dhps-1 – Deoxyhypusine synthase, Caenorhabditis elegans

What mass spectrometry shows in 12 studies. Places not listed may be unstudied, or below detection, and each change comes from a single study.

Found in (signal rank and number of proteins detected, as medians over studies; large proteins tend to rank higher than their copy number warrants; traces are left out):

  whole animal; #2500 of 5000 (3 studies, 2400 to 3300)
  young adult; #2600 of 5200 (2 studies, 2300 to 2900)
  whole organism; #2800 of 5300 (1 study)
  whole body; #3200 of 5200 (5 studies, 2600 to 3600)
  L4 larva; #3500 of 6000 (1 study)

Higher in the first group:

  ncl-1 RNAi vs control RNAi at adult day 2, in whole adult Caenorhabditis elegans worms fed E. coli HT115: 1.8-fold (n=5)
  ncl-1 RNAi vs control RNAi at adult day 6, in whole adult Caenorhabditis elegans worms fed E. coli HT115: 1.9-fold (n=5)
  ncl-1 RNAi vs control RNAi at adult day 12, in whole adult Caenorhabditis elegans worms fed E. coli HT115: 2.2-fold (n=5)

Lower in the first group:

  added Sip1 vs no added chaperone, in soluble fraction of lysate from non-synchronized hsp-17 deletion Caenorhabditis elegans heated at 37 °C: 1.7-fold (n=4)